# Rattus norvegicus Tp53bp1 (TP53-binding protein 1)

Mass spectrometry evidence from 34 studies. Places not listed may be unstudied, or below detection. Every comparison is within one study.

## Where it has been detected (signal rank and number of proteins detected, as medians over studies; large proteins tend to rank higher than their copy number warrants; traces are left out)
  neurointermediate lobe of pituitary  no. 270 of 7400 (2 studies, 220 to 310)
  cortical neurons  no. 570 of 3300 (2 studies, 520 to 610)
  heart primordium  no. 1100 of 7200 (1 study)
  INS-1 cells  no. 960 of 5000 (1 study)
  primitive heart tube  no. 1300 of 7100 (1 study)
  R28 cells  no. 1000 of 4200 (1 study)
  bone marrow mesenchymal stromal cells  no. 1400 of 7300 (1 study)
  PC12 cells  no. 1000 of 3700 (2 studies, 190 to 1900)
  medial amygdala  no. 2000 of 4500 (1 study)
  thymus  no. 1800 of 3800 (1 study)
  nucleus accumbens  no. 2300 of 5900 (2 studies, 2000 to 2500)
  cardiomyocytes  no. 2200 of 5500 (1 study)
  medial prefrontal cortex  no. 2300 of 4500 (1 study)
  astrocytes  no. 2100 of 3700 (1 study)
  hippocampus  no. 2600 of 5600 (5 studies, 1900 to 3600)
  cerebellum molecular layer  no. 2700 of 5100 (1 study)
  cultured neuronal cells  no. 3000 of 6300 (1 study)
  right atrium  no. 3000 of 5700 (1 study)
  INS-1E cells  no. 4100 of 10000 (1 study)
  atrial cardiomyocytes  no. 2700 of 4400 (1 study)
  heart  no. 3500 of 6500 (2 studies, 3400 to 3500)
  cerebral cortex  no. 2700 of 3900 (1 study)
  left atrium  no. 3300 of 5600 (1 study)
  cerebellar white matter  no. 3100 of 4900 (1 study)
  left ventricle  no. 3400 of 5400 (1 study)
  frontal cortex  no. 3600 of 5800 (2 studies, 3300 to 3800)
  right ventricle  no. 3600 of 5300 (1 study)
  kidney  no. 4300 of 7600 (2 studies, 4200 to 4400)

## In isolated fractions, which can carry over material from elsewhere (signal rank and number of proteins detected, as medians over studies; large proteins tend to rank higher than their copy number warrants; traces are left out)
  INS-1E cells, membranes  no. 1000 of 9300 (1 study)

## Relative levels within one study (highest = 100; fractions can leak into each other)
  fractions of INS-1E cells: membranes 100, whole 14, nucleus 11, cytoplasm 9

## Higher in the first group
  1 day of differentiation vs undifferentiated myoblasts [membrane-enriched fraction of rat L6 myoblast cell line differentiated into myotubes]: 1.4-fold (n=3)
  3 days of differentiation vs undifferentiated myoblasts [membrane-enriched fraction of rat L6 myoblast cell line differentiated into myotubes]: 1.6-fold (n=3)
  7-day myotubes vs undifferentiated myoblasts [membrane-enriched fraction of rat L6 myoblast cell line differentiated into myotubes]: 1.7-fold (n=3)
  3D spheroid culture vs 2D monolayer culture [primary cells from DMBA-induced mammary tumours of female Wistar rats, expanded in culture]: 1.6-fold (n=5)

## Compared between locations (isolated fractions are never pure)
  cytoplasm vs total lysate [Rattus norvegicus INS-1E cells]: 2.4-fold lower (n=3)
  membrane fraction vs total lysate [Rattus norvegicus INS-1E cells]: 5.8-fold higher (n=3)
  right atrium vs right ventricle [heart tissue of rats]: 1.9-fold higher (n=3)

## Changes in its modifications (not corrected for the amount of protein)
  S1103 phosphorylation (F1M842): hyperosmotic stress vs untreated [differentiated rat L6 myotubes]: 2.4-fold higher (n=3)
  S1106 phosphorylation (F1M842): hyperosmotic stress vs untreated [differentiated rat L6 myotubes]: 2.4-fold higher (n=3)
  S370 phosphorylation (F1M842): hyperosmotic stress vs untreated [differentiated rat L6 myotubes]: 4.8-fold higher (n=3)
  S426 phosphorylation (F1M842): DNP vs untreated [differentiated rat L6 myotubes]: 2-fold higher (n=4)
  S640 and/or S641 phosphorylation (F1M842): hyperosmotic stress vs untreated [differentiated rat L6 myotubes]: 4.2-fold lower (n=3)
  S80 phosphorylation (F1M842): aripiprazole vs untreated [differentiated rat L6 myotubes]: 1.9-fold higher (n=4)
  S83 phosphorylation (F1M842): aripiprazole vs untreated [differentiated rat L6 myotubes]: 1.8-fold higher (n=4)
  S998 and/or S1001 phosphorylation (F1M842): hyperosmotic stress vs untreated [differentiated rat L6 myotubes]: 2.7-fold higher (n=3)